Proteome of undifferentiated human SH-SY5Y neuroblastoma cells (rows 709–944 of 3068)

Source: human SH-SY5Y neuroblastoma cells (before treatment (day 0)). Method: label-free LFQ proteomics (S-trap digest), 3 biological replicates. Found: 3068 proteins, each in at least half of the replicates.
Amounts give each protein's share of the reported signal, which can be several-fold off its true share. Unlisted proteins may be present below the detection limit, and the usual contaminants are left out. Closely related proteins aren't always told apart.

EIF3A (Eukaryotic translation initiation factor 3 subunit A): 0.022%; GMPS (GMP synthase [glutamine-hydrolyzing]): 0.022%; XRN2 (5'-3' exoribonuclease 2): 0.022%; UBA2 (SUMO-activating enzyme subunit 2): 0.022%; RAP1B/RAP1BL (Ras-related protein Rap-1b): 0.022%; VBP1 (Prefoldin subunit 3): 0.022%; MYDGF (Myeloid-derived growth factor): 0.022%; PUF60 (Poly(U)-binding-splicing factor PUF60): 0.022%; LMNB2 (Lamin-B2): 0.022%; RARS1 (Arginine--tRNA ligase, cytoplasmic): 0.022%; ESD (S-formylglutathione hydrolase): 0.022%; ARPC1A (Actin-related protein 2/3 complex subunit 1A): 0.022%; HSD17B4 (Peroxisomal multifunctional enzyme type 2): 0.022%; MTCH2 (Mitochondrial carrier homolog 2): 0.022%; ZNF512 (Zinc finger protein 512): 0.022%; HP1BP3 (Heterochromatin protein 1-binding protein 3): 0.022%; LRRC47 (Leucine-rich repeat-containing protein 47): 0.022%; UBE2I (SUMO-conjugating enzyme UBC9): 0.022%; GRWD1 (Glutamate-rich WD repeat-containing protein 1): 0.022%; EIF3H (Eukaryotic translation initiation factor 3 subunit H): 0.022%; SRP72 (Signal recognition particle subunit SRP72): 0.022%; IPO7 (Importin-7): 0.022%; KLC1 (Kinesin light chain 1): 0.022%; ISOC1 (Isochorismatase domain-containing protein 1): 0.021%; ECHS1 (Enoyl-CoA hydratase, mitochondrial): 0.021%; NPEPPS/NPEPPSL1 (Puromycin-sensitive aminopeptidase): 0.021%; THRAP3 (Thyroid hormone receptor-associated protein 3): 0.021%; EIF4A2 (Eukaryotic initiation factor 4A-II): 0.021%; PSMD12 (26S proteasome non-ATPase regulatory subunit 12): 0.021%; PIN4 (Peptidyl-prolyl cis-trans isomerase NIMA-interacting 4): 0.021%.
STAT1 (Signal transducer and activator of transcription 1-alpha/beta): 0.021%; ABCE1 (ATP-binding cassette sub-family E member 1): 0.021%; NSFL1C (NSFL1 cofactor p47): 0.021%; PSMD14 (26S proteasome non-ATPase regulatory subunit 14): 0.021%; SKP1 (S-phase kinase-associated protein 1): 0.021%; CPNE3/CPNE9/CPNE4/… (Copine-3): 0.021%; PIN1/PIN1P1 (Peptidyl-prolyl cis-trans isomerase NIMA-interacting 1): 0.021%; SF3A3 (Splicing factor 3A subunit 3): 0.021%; AARS1 (Alanine--tRNA ligase, cytoplasmic): 0.021%; EIF4G1 (Eukaryotic translation initiation factor 4 gamma 1): 0.021%; STOML2 (Stomatin-like protein 2, mitochondrial): 0.021%; PSMC3 (26S proteasome regulatory subunit 6A): 0.021%; HPCAL1/HPCA/NCALD (Hippocalcin-like protein 1): 0.021%; MAP1LC3B/MAP1LC3B2 (Microtubule-associated protein 1 light chain 3 beta): 0.021%; ARF4 (ADP-ribosylation factor 4): 0.021%; PSME1 (Proteasome activator complex subunit 1): 0.021%; CTBP2 (C-terminal-binding protein 2): 0.021%; TSN (Translin): 0.021%; EIF3F (Eukaryotic translation initiation factor 3 subunit F): 0.021%; SMU1 (WD40 repeat-containing protein SMU1): 0.021%; TXNDC5 (Thioredoxin domain-containing protein 5): 0.021%; HADHB (Trifunctional enzyme subunit beta, mitochondrial): 0.021%; HPRT1 (Hypoxanthine-guanine phosphoribosyltransferase): 0.021%; DYNC1I2 (Cytoplasmic dynein 1 intermediate chain 2): 0.021%; PSMD3 (26S proteasome non-ATPase regulatory subunit 3): 0.021%; NOB1 (RNA-binding protein NOB1): 0.021%; TFAM (Transcription factor A, mitochondrial): 0.021%; TUBG1/TUBG2 (Tubulin gamma-1 chain): 0.021%; HAT1 (Histone acetyltransferase type B catalytic subunit): 0.021%; ANXA5 (Annexin A5): 0.021%.
TXNDC17 (Thioredoxin domain-containing protein 17): 0.021%; NDUFS2 (NADH dehydrogenase [ubiquinone] iron-sulfur protein 2, mitochondrial): 0.021%; COPA (Coatomer subunit alpha): 0.021%; PSMC2 (26S proteasome regulatory subunit 7): 0.021%; ATP6V1A (V-type proton ATPase catalytic subunit A): 0.021%; RCN2 (Reticulocalbin-2): 0.02%; IPO9 (Importin-9): 0.02%; SRSF10 (Serine/arginine-rich splicing factor 10): 0.02%; PSMD13 (26S proteasome non-ATPase regulatory subunit 13): 0.02%; PYGB (Glycogen phosphorylase, brain form): 0.02%; APPL1 (DCC-interacting protein 13-alpha): 0.02%; EZR (Ezrin): 0.02%; SMC4 (Structural maintenance of chromosomes protein 4): 0.02%; G6PD (Glucose-6-phosphate 1-dehydrogenase): 0.02%; CARHSP1 (Calcium-regulated heat-stable protein 1): 0.02%; PRMT5 (Protein arginine N-methyltransferase 5): 0.02%; ERP44 (Endoplasmic reticulum resident protein 44): 0.02%; KTN1 (Kinectin): 0.02%; HACD3 (Very-long-chain (3R)-3-hydroxyacyl-CoA dehydratase 3): 0.02%; PTRH2 (Peptidyl-tRNA hydrolase 2, mitochondrial): 0.02%; DBNL (Drebrin-like protein): 0.02%; DDOST (Dolichyl-diphosphooligosaccharide--protein glycosyltransferase 48 kDa subunit): 0.02%; SNU13 (NHP2-like protein 1): 0.02%; RSL1D1 (Ribosomal L1 domain-containing protein 1): 0.02%; EIF3D (Eukaryotic translation initiation factor 3 subunit D): 0.02%; DCTN2 (Dynactin subunit 2): 0.02%; SNRNP70 (U1 small nuclear ribonucleoprotein 70 kDa): 0.02%; MSH2 (DNA mismatch repair protein Msh2): 0.02%; DPM1 (Dolichol-phosphate mannosyltransferase subunit 1): 0.02%; TBCB (Tubulin-folding cofactor B): 0.02%.
TLN1 (Talin-1): 0.02%; IARS1 (Isoleucine--tRNA ligase, cytoplasmic): 0.02%; FABP5/FABP5P3 (Fatty acid-binding protein 5): 0.02%; EIF3E (Eukaryotic translation initiation factor 3 subunit E): 0.02%; GATD3 (Glutamine amidotransferase-like class 1 domain-containing protein 3, mitochondrial): 0.02%; CHGA (Chromogranin-A): 0.02%; AIMP2 (Aminoacyl tRNA synthase complex-interacting multifunctional protein 2): 0.02%; PPIL1 (Peptidyl-prolyl cis-trans isomerase-like 1): 0.019%; DDX1 (ATP-dependent RNA helicase DDX1): 0.019%; MPST (3-mercaptopyruvate sulfurtransferase): 0.019%; TARS1 (Threonine--tRNA ligase 1, cytoplasmic): 0.019%; ATP1B1 (Sodium/potassium-transporting ATPase subunit beta-1): 0.019%; CNRIP1 (CB1 cannabinoid receptor-interacting protein 1): 0.019%; MAP4 (Microtubule-associated protein 4): 0.019%; TNPO1 (Transportin-1): 0.019%; SRI (Sorcin): 0.019%; NUDT1 (Oxidized purine nucleoside triphosphate hydrolase): 0.019%; LYPLA2 (Acyl-protein thioesterase 2): 0.019%; ST13/ST13P4/ST13P5 (Hsc70-interacting protein): 0.019%; CBR1 (Carbonyl reductase [NADPH] 1): 0.019%; ASNS (Asparagine synthetase [glutamine-hydrolyzing]): 0.019%; MACROD1 (ADP-ribose glycohydrolase MACROD1): 0.019%; CERS2 (Ceramide synthase 2): 0.019%; PFDN2 (Prefoldin subunit 2): 0.019%; DDAH2 (Putative hydrolase DDAH2): 0.019%; SMAP (Small acidic protein): 0.019%; SCARB2 (Lysosome membrane protein 2): 0.019%; SARNP (SAP domain-containing ribonucleoprotein): 0.019%; PSMC6 (26S proteasome regulatory subunit 10B): 0.019%; RAB2A (Ras-related protein Rab-2A): 0.019%.
EIF1 (Eukaryotic translation initiation factor 1): 0.019%; VPS35 (Vacuolar protein sorting-associated protein 35): 0.019%; FAHD1 (Oxaloacetate tautomerase FAHD1, mitochondrial): 0.019%; SCAMP3 (Secretory carrier-associated membrane protein 3): 0.019%; CRABP2 (Cellular retinoic acid-binding protein 2): 0.019%; SFXN1 (Sideroflexin-1): 0.018%; DENR (Density-regulated protein): 0.018%; GGCT (Gamma-glutamylcyclotransferase): 0.018%; PSMB7 (Proteasome subunit beta type-7): 0.018%; ALCAM (CD166 antigen): 0.018%; CYCS (Cytochrome c): 0.018%; DNAJB6/DNAJB3/DNAJB8/… (DnaJ homolog subfamily B member 6): 0.018%; SLC3A2 (Amino acid transporter heavy chain SLC3A2): 0.018%; UQCRC1 (Cytochrome b-c1 complex subunit 1, mitochondrial): 0.018%; SF3A2 (Splicing factor 3A subunit 2): 0.018%; NDUFS3 (NADH dehydrogenase [ubiquinone] iron-sulfur protein 3, mitochondrial): 0.018%; ATP5MF (ATP synthase F(0) complex subunit f, mitochondrial): 0.018%; PSAT1 (Phosphoserine aminotransferase): 0.018%; HARS1 (Histidine--tRNA ligase, cytoplasmic): 0.018%; RTL1 (Retrotransposon-like protein 1): 0.018%; MPDU1 (Mannose-P-dolichol utilization defect 1 protein): 0.018%; UBE2V1 (Ubiquitin-conjugating enzyme E2 variant 1): 0.018%; AIMP1 (Aminoacyl tRNA synthase complex-interacting multifunctional protein 1): 0.018%; DPP3 (Dipeptidyl peptidase 3): 0.018%; HADH (Hydroxyacyl-coenzyme A dehydrogenase, mitochondrial): 0.018%; PDHA1 (Pyruvate dehydrogenase E1 component subunit alpha, somatic form, mitochondrial): 0.018%; DYNC1LI1 (Cytoplasmic dynein 1 light intermediate chain 1): 0.018%; ALDH2/ALDH1A1/ALDH1A3/… (Aldehyde dehydrogenase, mitochondrial): 0.018%; EIF3L (Eukaryotic translation initiation factor 3 subunit L): 0.018%; LGALS3 (Galectin-3): 0.018%.
KIF5C (Kinesin heavy chain isoform 5C): 0.018%; ARPC1B (Actin-related protein 2/3 complex subunit 1B): 0.018%; SRSF9 (Serine/arginine-rich splicing factor 9): 0.018%; HNRNPUL1 (Heterogeneous nuclear ribonucleoprotein U-like protein 1): 0.018%; CTSD (Cathepsin D): 0.018%; SMCHD1 (Structural maintenance of chromosomes flexible hinge domain-containing protein 1): 0.018%; ETF1 (Eukaryotic peptide chain release factor subunit 1): 0.018%; EIF3M (Eukaryotic translation initiation factor 3 subunit M): 0.018%; TXLNA (Alpha-taxilin): 0.018%; LSM2 (U6 snRNA-associated Sm-like protein LSm2): 0.018%; SAP18 (Histone deacetylase complex subunit SAP18): 0.018%; PSMC1 (26S proteasome regulatory subunit 4): 0.018%; LANCL1 (Glutathione S-transferase LANCL1): 0.018%; SCCPDH (Saccharopine dehydrogenase-like oxidoreductase): 0.018%; MRPL45 (Large ribosomal subunit protein mL45): 0.018%; GABARAPL2/GABARAPL1 (Gamma-aminobutyric acid receptor-associated protein-like 2): 0.017%; SMC2 (Structural maintenance of chromosomes protein 2): 0.017%; PSME3 (Proteasome activator complex subunit 3): 0.017%; EMD (Emerin): 0.017%; BASP1 (Brain acid soluble protein 1): 0.017%; ZNF687 (Zinc finger protein 687): 0.017%; UBQLN2 (Ubiquilin-2): 0.017%; AK1 (Adenylate kinase isoenzyme 1): 0.017%; SMARCA4 (SWI/SNF-related matrix-associated actin-dependent regulator of chromatin subfamily A member 4): 0.017%; RHEB (GTP-binding protein Rheb): 0.017%; FBLL1 (RNA 2'-O-methyltransferase FBLL1): 0.017%; BAZ1B (Tyrosine-protein kinase BAZ1B): 0.017%; NAA10/NAA11 (N-alpha-acetyltransferase 10): 0.017%; TOMM40 (Mitochondrial import receptor subunit TOM40 homolog): 0.017%; CLNS1A (Methylosome subunit pICln): 0.017%.
RER1 (Protein RER1): 0.017%; TMOD1/TMOD4 (Tropomodulin-1): 0.017%; UQCRC2 (Cytochrome b-c1 complex subunit 2, mitochondrial): 0.017%; YARS1 (Tyrosine--tRNA ligase, cytoplasmic): 0.017%; NAXE (NAD(P)H-hydrate epimerase): 0.017%; ATP6V1B2/ATP6V1B1 (V-type proton ATPase subunit B, brain isoform): 0.017%; CAPNS1/CAPNS2 (Calpain small subunit 1): 0.017%; NUDT5 (ADP-sugar pyrophosphatase): 0.017%; DKC1 (H/ACA ribonucleoprotein complex subunit DKC1): 0.017%; BPNT1 (3'(2'),5'-bisphosphate nucleotidase 1): 0.017%; PTPN12 (Tyrosine-protein phosphatase non-receptor type 12): 0.017%; SEC61B (Protein transport protein Sec61 subunit beta): 0.017%; SEC61A1 (Protein transport protein Sec61 subunit alpha isoform 1): 0.017%; SARS1 (Serine--tRNA ligase, cytoplasmic): 0.017%; DDX39A (ATP-dependent RNA helicase DDX39A): 0.017%; MARS1 (Methionine--tRNA ligase, cytoplasmic): 0.017%; LASP1 (LIM and SH3 domain protein 1): 0.017%; TBRG4 (FAST kinase domain-containing protein 4): 0.017%; GGH (Gamma-glutamyl hydrolase): 0.017%; DTYMK (Thymidylate kinase): 0.017%; QARS1 (Glutamine--tRNA ligase): 0.017%; COX5A (Cytochrome c oxidase subunit 5A, mitochondrial): 0.017%; CYB5A (Cytochrome b5): 0.017%; SFXN3 (Sideroflexin-3): 0.017%; DBI (Acyl-CoA-binding protein): 0.017%; PSME2 (Proteasome activator complex subunit 2): 0.017%; TBCD (Tubulin-specific chaperone D): 0.017%; SEPTIN6 (Septin-6): 0.017%; STT3A (Dolichyl-diphosphooligosaccharide--protein glycosyltransferase subunit STT3A): 0.017%; PCYT2 (Ethanolamine-phosphate cytidylyltransferase): 0.017%.
SNRPF (Small nuclear ribonucleoprotein F): 0.017%; NDUFB10 (NADH dehydrogenase [ubiquinone] 1 beta subcomplex subunit 10): 0.017%; ADAR (Double-stranded RNA-specific adenosine deaminase): 0.017%; ATXN10 (Ataxin-10): 0.017%; PRDX4 (Peroxiredoxin-4): 0.016%; THOC5 (THO complex subunit 5): 0.016%; COPB2 (Coatomer subunit beta'): 0.016%; KIF23 (Kinesin-like protein KIF23): 0.016%; ADSS2 (Adenylosuccinate synthetase isozyme 2): 0.016%; NDUFS1 (NADH-ubiquinone oxidoreductase 75 kDa subunit, mitochondrial): 0.016%; SCG3 (Secretogranin-3): 0.016%; COX6A1 (Cytochrome c oxidase subunit 6A1, mitochondrial): 0.016%; CKAP4 (Cytoskeleton-associated protein 4): 0.016%; DNAJB11 (DnaJ homolog subfamily B member 11): 0.016%; COPS6 (COP9 signalosome complex subunit 6): 0.016%; TMEM33 (Transmembrane protein 33): 0.016%; ELAVL3 (ELAV-like protein 3): 0.016%; MAGED2/TRO (Melanoma-associated antigen D2): 0.016%; TRMT112 (Multifunctional methyltransferase subunit TRM112-like protein): 0.016%; SRP68 (Signal recognition particle subunit SRP68): 0.016%; FXR1 (RNA-binding protein FXR1): 0.016%; TPR (Nucleoprotein TPR): 0.016%; SPCS2 (Signal peptidase complex subunit 2): 0.016%; ITGB1 (Integrin beta-1): 0.016%; RCN1 (Reticulocalbin-1): 0.016%; FN3KRP (Ketosamine-3-kinase): 0.016%.